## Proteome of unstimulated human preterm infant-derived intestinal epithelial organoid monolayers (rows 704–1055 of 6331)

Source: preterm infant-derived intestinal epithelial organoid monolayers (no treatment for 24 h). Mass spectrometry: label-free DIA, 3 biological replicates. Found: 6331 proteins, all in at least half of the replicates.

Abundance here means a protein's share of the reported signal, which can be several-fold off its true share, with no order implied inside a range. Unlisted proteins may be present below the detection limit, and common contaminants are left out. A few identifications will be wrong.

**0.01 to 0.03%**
AARS1 – Alanine--tRNA ligase, cytoplasmic
ABCC3 – ATP-binding cassette sub-family C member 3
ABHD11 – sn-1-specific diacylglycerol lipase ABHD11
ACBD5 – Acyl-CoA-binding domain-containing protein 5
ACOX2 – Peroxisomal acyl-coenzyme A oxidase 2
ACOX3 – Peroxisomal acyl-coenzyme A oxidase 3
ACSL1 – Long-chain-fatty-acid--CoA ligase 1
ACSL3 – Fatty acid CoA ligase Acsl3
ACTN1 – Alpha-actinin-1
ADD1 – Alpha-adducin
ADD3 – Gamma-adducin
ADH5 – Alcohol dehydrogenase class-3
ADSS2 – Adenylosuccinate synthetase isozyme 2
AFG3L2 – Mitochondrial inner membrane m-AAA protease component AFG3L2
AIFM1 – Apoptosis-inducing factor 1, mitochondrial
AK1 – Adenylate kinase isoenzyme 1
ALDH3A2 – Aldehyde dehydrogenase family 3 member A2
ALDH7A1 – Alpha-aminoadipic semialdehyde dehydrogenase
AOC1 – Diamine oxidase [copper-containing]
AP1B1 – AP-1 complex subunit beta-1
AP2A2 – AP-2 complex subunit alpha-2
AP2M1 – AP-2 complex subunit mu
AP2S1 – AP-2 complex subunit sigma
APEH – Acylamino-acid-releasing enzyme
APMAP – Adipocyte plasma membrane-associated protein
ARL1 – ADP-ribosylation factor-like protein 1
ASPH – Aspartyl/asparaginyl beta-hydroxylase
ATP5F1E/ATP5F1EP2 – ATP synthase F(1) complex subunit epsilon, mitochondrial
ATP5IF1 – ATPase inhibitor, mitochondrial
ATP5MK – ATP synthase F(0) complex subunit k, mitochondrial
ATP6V0D1 – V-type proton ATPase subunit d 1
ATP6V1E1 – V-type proton ATPase subunit E 1
BAG6 – Large proline-rich protein BAG6
BPNT1 – 3'(2'),5'-bisphosphate nucleotidase 1
CA2 – Carbonic anhydrase 2
CALM1/CALM2/CALM3 – Calmodulin-1
CALML4 – Calmodulin-like protein 4
CALU – Calumenin
CASP7 – Caspase-7
CCT5 – T-complex protein 1 subunit epsilon
CD2AP – CD2-associated protein
CD63 – CD63 antigen
CD9 – CD9 antigen
CDC73 – Parafibromin
CEACAM1 – Cell adhesion molecule CEACAM1
CEP85L – Centrosomal protein of 85 kDa-like
CKAP4 – Cytoskeleton-associated protein 4
CLDN4 – Claudin-4
CLIC6 – Chloride intracellular channel protein 6
CLTA – Clathrin light chain A
CLU – Clusterin
CNPY2 – Protein canopy homolog 2
COPZ1 – Coatomer subunit zeta-1
CORO1C – Coronin-1C
COX5A – Cytochrome c oxidase subunit 5A, mitochondrial
COX7A2 – Cytochrome c oxidase subunit 7A2, mitochondrial
COX7B – Cytochrome c oxidase subunit 7B, mitochondrial
CRKL – Crk-like protein
CRYL1 – Lambda-crystallin homolog
CSNK2A1 – Casein kinase II subunit alpha
CTSH – Pro-cathepsin H
CYBRD1 – Plasma membrane ascorbate-dependent reductase CYBRD1
CYSTM1 – Cysteine-rich and transmembrane domain-containing protein 1
DARS1 – Aspartate--tRNA ligase, cytoplasmic
DBI – Acyl-CoA-binding protein
DBT – Lipoamide acyltransferase component of branched-chain alpha-keto acid dehydrogenase complex, mitochondrial
DCTN2 – Dynactin subunit 2
DDAH1 – N(G),N(G)-dimethylarginine dimethylaminohydrolase 1
DDX39B – Spliceosome RNA helicase DDX39B
DDX3X/DDX3Y – ATP-dependent RNA helicase DDX3X
DDX6 – Probable ATP-dependent RNA helicase DDX6
DHRS11 – Dehydrogenase/reductase SDR family member 11
DHRS7 – Dehydrogenase/reductase SDR family member 7
DHX9 – ATP-dependent RNA helicase A
DIAPH1 – Protein diaphanous homolog 1
DLAT – Dihydrolipoyllysine-residue acetyltransferase component of pyruvate dehydrogenase complex, mitochondrial
DLD – Dihydrolipoyl dehydrogenase, mitochondrial
DNAJA3 – DnaJ homolog subfamily A member 3, mitochondrial
DNAJB1 – DnaJ homolog subfamily B member 1
DNAJC3 – DnaJ homolog subfamily C member 3
DPM1 – Dolichol-phosphate mannosyltransferase subunit 1
DPP4 – Dipeptidyl peptidase 4
DYNLL1/DYNLL2 – Dynein light chain 1, cytoplasmic
ECI1 – Enoyl-CoA delta isomerase 1, mitochondrial
EHHADH – Peroxisomal bifunctional enzyme
EIF2S3/EIF2S3B – Eukaryotic translation initiation factor 2 subunit 3
EIF3A – Eukaryotic translation initiation factor 3 subunit A
EIF3G – Eukaryotic translation initiation factor 3 subunit G
EIF4A1 – Eukaryotic initiation factor 4A-I
EIF4B – Eukaryotic translation initiation factor 4B
EIF4H – Eukaryotic translation initiation factor 4H
EIF5 – Eukaryotic translation initiation factor 5
EPB41L1 – Band 4.1-like protein 1
EPRS1 – Bifunctional glutamate/proline--tRNA ligase
EPS8 – Epidermal growth factor receptor kinase substrate 8
EPS8L2 – Epidermal growth factor receptor kinase substrate 8-like protein 2
EPS8L3 – Epidermal growth factor receptor kinase substrate 8-like protein 3
ERAP1 – Endoplasmic reticulum aminopeptidase 1
ERGIC1 – Endoplasmic reticulum-Golgi intermediate compartment protein 1
ERLIN2 – Erlin-2
ERMP1 – Endoplasmic reticulum metallopeptidase 1
ESD – S-formylglutathione hydrolase
ESYT1 – Extended synaptotagmin-1
ETF1 – Eukaryotic peptide chain release factor subunit 1
EWSR1 – RNA-binding protein EWS
FABP5 – Fatty acid-binding protein 5
FAF2 – FAS-associated factor 2
FAM3C – Protein FAM3C
FARSB – Phenylalanine--tRNA ligase beta subunit
FBP1 – Fructose-1,6-bisphosphatase 1
FCGRT – IgG receptor FcRn large subunit p51
FKBP3 – Peptidyl-prolyl cis-trans isomerase FKBP3
FKBP4 – Peptidyl-prolyl cis-trans isomerase FKBP4
FLNA – Filamin-A
GAA – Lysosomal alpha-glucosidase
GALE – UDP-glucose 4-epimerase
GATD3 – Glutamine amidotransferase-like class 1 domain-containing protein 3, mitochondrial
GBF1 – Golgi-specific brefeldin A-resistance guanine nucleotide exchange factor 1
GDI1 – Rab GDP dissociation inhibitor alpha
GHITM – Growth hormone-inducible transmembrane protein
GLB1 – Beta-galactosidase
GNAI2 – Guanine nucleotide-binding protein G(i) subunit alpha-2
GNG12 – Guanine nucleotide-binding protein G(I)/G(S)/G(O) subunit gamma-12
GNL1 – Guanine nucleotide-binding protein-like 1
GPX4 – Phospholipid hydroperoxide glutathione peroxidase GPX4
GSTK1 – Glutathione S-transferase kappa 1
GUSB – Beta-glucuronidase
HADH – Hydroxyacyl-coenzyme A dehydrogenase, mitochondrial
HDGF – Hepatoma-derived growth factor
HEPH – Hephaestin
HEXB – Beta-hexosaminidase subunit beta
HIBADH – 3-hydroxyisobutyrate dehydrogenase, mitochondrial
HLA-C – HLA class I histocompatibility antigen, C alpha chain
HM13 – Signal peptide peptidase
HMGA1 – High mobility group protein HMG-I/HMG-Y
HMGB1 – High mobility group protein B1
HMGCL – Hydroxymethylglutaryl-CoA lyase, mitochondrial
HNRNPAB – Heterogeneous nuclear ribonucleoprotein A/B
HNRNPF – Heterogeneous nuclear ribonucleoprotein F
HNRNPH2 – Heterogeneous nuclear ribonucleoprotein H2
HNRNPH3 – Heterogeneous nuclear ribonucleoprotein H3
HNRNPR – Heterogeneous nuclear ribonucleoprotein R
HNRNPUL2 – Heterogeneous nuclear ribonucleoprotein U-like protein 2
HP1BP3 – Heterochromatin protein 1-binding protein 3
HSDL2 – Hydroxysteroid dehydrogenase-like protein 2
HSPG2 – Basement membrane-specific heparan sulfate proteoglycan core protein
IARS1 – Isoleucine--tRNA ligase, cytoplasmic
IDH3A – Isocitrate dehydrogenase [NAD] subunit alpha, mitochondrial
IGF2BP2 – Insulin-like growth factor 2 mRNA-binding protein 2
ILF2 – Interleukin enhancer-binding factor 2
INF2 – Inverted formin-2
IQGAP2 – Ras GTPase-activating-like protein IQGAP2
ISOC1 – Isochorismatase domain-containing protein 1
ITGA6 – Integrin alpha-6
ITGB4 – Integrin beta-4
KHSRP – Far upstream element-binding protein 2
KTN1 – Kinectin
LAMP1 – Lysosome-associated membrane glycoprotein 1
LAP3 – Cytosol aminopeptidase
LETM1 – Mitochondrial proton/calcium exchanger protein
LGALS1 – Galectin-1
LGALS7 – Galectin-7
LGMN – Legumain
LMNB1 – Lamin-B1
LMO7 – LIM domain only protein 7
LPCAT3 – Lysophospholipid acyltransferase 5
LRRC59 – Leucine-rich repeat-containing protein 59
LYPLA2 – Acyl-protein thioesterase 2
MAN2A1 – Alpha-mannosidase 2
MAP4 – Microtubule-associated protein 4
MCU – Calcium uniporter protein, mitochondrial
MEP1A – Meprin A subunit alpha
MPST – 3-mercaptopyruvate sulfurtransferase
MTCH2 – Mitochondrial carrier homolog 2
MTHFD1 – C-1-tetrahydrofolate synthase, cytoplasmic
MYO18A – Unconventional myosin-XVIIIa
MYO1C – Unconventional myosin-Ic
NACA – Nascent polypeptide-associated complex subunit alpha, muscle-specific form
NANS – N-acetylneuraminate-9-phosphate synthase
NCEH1 – Neutral cholesterol ester hydrolase 1
NDUFA11 – NADH dehydrogenase [ubiquinone] 1 alpha subcomplex subunit 11
NDUFA8 – NADH dehydrogenase [ubiquinone] 1 alpha subcomplex subunit 8
NDUFB10 – NADH dehydrogenase [ubiquinone] 1 beta subcomplex subunit 10
NDUFB4 – NADH dehydrogenase [ubiquinone] 1 beta subcomplex subunit 4
NDUFS1 – NADH-ubiquinone oxidoreductase 75 kDa subunit, mitochondrial
NDUFS2 – NADH dehydrogenase [ubiquinone] iron-sulfur protein 2, mitochondrial
NDUFS3 – NADH dehydrogenase [ubiquinone] iron-sulfur protein 3, mitochondrial
NDUFS7 – NADH dehydrogenase [ubiquinone] iron-sulfur protein 7, mitochondrial
NDUFS8 – NADH dehydrogenase [ubiquinone] iron-sulfur protein 8, mitochondrial
NDUFV1 – NADH dehydrogenase [ubiquinone] flavoprotein 1, mitochondrial
NDUFV2 – NADH dehydrogenase [ubiquinone] flavoprotein 2, mitochondrial
NID1 – Nidogen-1
NNT – NAD(P) transhydrogenase, mitochondrial
NOG – Noggin
NOP56 – Nucleolar protein 56
NPM1 – Nucleophosmin
NT5DC1 – 5'-nucleotidase domain-containing protein 1
NUCB1 – Nucleobindin-1
NUP58 – Nucleoporin p58/p45
NUP93 – Nuclear pore complex protein Nup93
NUTF2 – Nuclear transport factor 2
OLA1 – Obg-like ATPase 1
P4HA2 – Prolyl 4-hydroxylase subunit alpha-2
PA2G4 – Proliferation-associated protein 2G4
PABPC1 – Polyadenylate-binding protein 1
PAG1 – Phosphoprotein associated with glycosphingolipid-enriched microdomains 1
PARP4 – Protein mono-ADP-ribosyltransferase PARP4
PCBD1 – Pterin-4-alpha-carbinolamine dehydratase
PCYT2 – Ethanolamine-phosphate cytidylyltransferase
PDCD10 – Programmed cell death protein 10
PDCD4 – Programmed cell death protein 4
PDCD6 – Programmed cell death protein 6
PDHA1 – Pyruvate dehydrogenase E1 component subunit alpha, somatic form, mitochondrial
PDHB – Pyruvate dehydrogenase E1 component subunit beta, mitochondrial
PDK1 – [Pyruvate dehydrogenase (acetyl-transferring)] kinase isozyme 1, mitochondrial
PDLIM5 – PDZ and LIM domain protein 5
PDS5B – Sister chromatid cohesion protein PDS5 homolog B
PDXDC1 – Pyridoxal-dependent decarboxylase domain-containing protein 1
PDXK – Pyridoxal kinase
PEPD – Xaa-Pro dipeptidase
PGM1 – Phosphoglucomutase-1
PGM3 – Phosphoacetylglucosamine mutase
PKP2 – Plakophilin-2
PLCD1 – 1-phosphatidylinositol 4,5-bisphosphate phosphodiesterase delta-1
PLOD1 – Procollagen-lysine,2-oxoglutarate 5-dioxygenase 1
PLOD3 – Multifunctional procollagen lysine hydroxylase and glycosyltransferase LH3
PLP2 – Proteolipid protein 2
PPP1CA – Serine/threonine-protein phosphatase PP1-alpha catalytic subunit
PPP1CB – Serine/threonine-protein phosphatase PP1-beta catalytic subunit
PPP1CC/PPP1CA/PPP1CB – Serine/threonine-protein phosphatase PP1-gamma catalytic subunit
PRDX4 – Peroxiredoxin-4
PRPF19 – Pre-mRNA-processing factor 19
PRPS2/PRPS1 – Ribose-phosphate pyrophosphokinase 2
PRR15 – Proline-rich protein 15
PRRC1 – Protein PRRC1
PRSS8 – Prostasin
PSMA2 – Proteasome subunit alpha type-2
PSMA3 – Proteasome subunit alpha type-3
PSMA4 – Proteasome subunit alpha type-4
PSMA5 – Proteasome subunit alpha type-5
PSMA7 – Proteasome subunit alpha type-7
PSMB4 – Proteasome subunit beta type-4
PSMB7 – Proteasome subunit beta type-7
PSMC1 – 26S proteasome regulatory subunit 4
PSMC2 – 26S proteasome regulatory subunit 7
PSMC3 – 26S proteasome regulatory subunit 6A
PSMC5 – 26S proteasome regulatory subunit 8
PSMD11 – 26S proteasome non-ATPase regulatory subunit 11
PSMD13 – 26S proteasome non-ATPase regulatory subunit 13
PSMD14 – 26S proteasome non-ATPase regulatory subunit 14
PSMD2 – 26S proteasome non-ATPase regulatory subunit 2
PTBP2 – Polypyrimidine tract-binding protein 2
PTPRF – Receptor-type tyrosine-protein phosphatase F
PURA – Transcriptional activator protein Pur-alpha
PYGB – Glycogen phosphorylase, brain form
PYM1 – Partner of Y14 and mago
QARS1 – Glutamine--tRNA ligase
RAB18 – Ras-related protein Rab-18
RAB25 – Ras-related protein Rab-25
RAB33B – Ras-related protein Rab-33B
RAB8A – Ras-related protein Rab-8A
RAD23B – UV excision repair protein RAD23 homolog B
RALB – Ras-related protein Ral-B
RALY – RNA-binding protein Raly
RANBP1 – Ran-specific GTPase-activating protein
RBM47 – RNA-binding protein 47
RCN1 – Reticulocalbin-1
RDH11 – Retinol dehydrogenase 11
RETSAT – All-trans-retinol 13,14-reductase
RPL29 – Large ribosomal subunit protein eL29
RPL32 – Large ribosomal subunit protein eL32
RPL34 – Large ribosomal subunit protein eL34
RPS11 – Small ribosomal subunit protein uS17
RPS15 – Small ribosomal subunit protein uS19
RPS19 – Small ribosomal subunit protein eS19
RPS24 – Small ribosomal subunit protein eS24
RPS29 – Small ribosomal subunit protein uS14
RPS6KA1 – Ribosomal protein S6 kinase alpha-1
RPS6KA3 – Ribosomal protein S6 kinase alpha-3
RUVBL1 – RuvB-like 1
SAR1A – Small COPII coat GTPase SAR1A
SAR1B – Small COPII coat GTPase SAR1B
SARG – Specifically androgen-regulated gene protein
SCIN – Scinderin
SEC24C – Protein transport protein Sec24C
SEC61A1 – Protein transport protein Sec61 subunit alpha isoform 1
SEC61B – Protein transport protein Sec61 subunit beta
SEPTIN2 – Septin-2
SEPTIN7 – Septin-7
SEPTIN9 – Septin-9
SERPINH1 – Serpin H1
SFPQ – Splicing factor, proline- and glutamine-rich
SFXN3 – Sideroflexin-3
SGPL1 – Sphingosine-1-phosphate lyase 1
SLC25A11 – Mitochondrial 2-oxoglutarate/malate carrier protein
SLC5A1 – Sodium/glucose cotransporter 1
SND1 – Staphylococcal nuclease domain-containing protein 1
SNRPD1 – Small nuclear ribonucleoprotein Sm D1
SNRPD2 – Small nuclear ribonucleoprotein Sm D2
SNTB1 – Beta-1-syntrophin
SPCS2 – Signal peptidase complex subunit 2
SPINT1 – Kunitz-type protease inhibitor 1
SRP14 – Signal recognition particle 14 kDa protein
SRSF1 – Serine/arginine-rich splicing factor 1
STBD1 – Starch-binding domain-containing protein 1
STK39 – STE20/SPS1-related proline-alanine-rich protein kinase
STOML2 – Stomatin-like protein 2, mitochondrial
STT3A – Dolichyl-diphosphooligosaccharide--protein glycosyltransferase subunit STT3A
STT3B – Dolichyl-diphosphooligosaccharide--protein glycosyltransferase subunit STT3B
STX12 – Syntaxin-12
STX7 – Syntaxin-7
SYPL1 – Synaptophysin-like protein 1
TBCA – Tubulin-specific chaperone A
TES – Testin
TFAP2A – Transcription factor AP-2-alpha
TINAGL1 – Tubulointerstitial nephritis antigen-like
TJP2 – Tight junction protein 2
TLN1 – Talin-1
TM9SF4 – Transmembrane 9 superfamily member 4
TMED4 – Transmembrane emp24 domain-containing protein 4
TMED5 – Transmembrane emp24 domain-containing protein 5
TMEM109 – Voltage-gated monoatomic cation channel TMEM109
TMEM167A – Protein kish-A
TMEM205 – Transmembrane protein 205
TMOD3 – Tropomodulin-3
TMPO – Lamina-associated polypeptide 2, isoform alpha
TMX1 – Thioredoxin-related transmembrane protein 1
TOP1 – DNA topoisomerase 1
TPD52 – Tumor protein D52
TPT1 – Translationally-controlled tumor protein
TRA2B – Transformer-2 protein homolog beta
TRAP1 – Heat shock protein 75 kDa, mitochondrial
TRIM28 – Transcription intermediary factor 1-beta
TTLL12 – Tubulin--tyrosine ligase-like protein 12
TUT4 – Terminal uridylyltransferase 4
TWF1 – Twinfilin-1
TWF2 – Twinfilin-2
TXNL1 – Thioredoxin-like protein 1
U2AF2 – Splicing factor U2AF 65 kDa subunit
UBE2V1 – Ubiquitin-conjugating enzyme E2 variant 1
UBR4 – E3 ubiquitin-protein ligase UBR4
UGDH – UDP-glucose 6-dehydrogenase
UGT1A10 – UDP-glucuronosyltransferase 1A10
UQCRB – Cytochrome b-c1 complex subunit 7
UQCRQ – Cytochrome b-c1 complex subunit 8
USO1 – General vesicular transport factor p115
USP5 – Ubiquitin carboxyl-terminal hydrolase 5
VAMP2/VAMP3 – Vesicle-associated membrane protein 2
VASP – Vasodilator-stimulated phosphoprotein
VNN1 – Pantetheinase
VPS26A – Vacuolar protein sorting-associated protein 26A
YARS1 – Tyrosine--tRNA ligase, cytoplasmic